Title: ARHGEF7 – Rho guanine nucleotide exchange factor 7, Felis catus [A0ABI7WKF2]

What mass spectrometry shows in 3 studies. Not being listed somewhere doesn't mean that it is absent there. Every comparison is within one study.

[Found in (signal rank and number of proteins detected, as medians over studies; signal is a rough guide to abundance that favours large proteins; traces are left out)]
brain: #410 of 1300 (1 study)
oocytes: #1900 of 3200 (1 study)
renal cortex: #1800 of 2600 (1 study)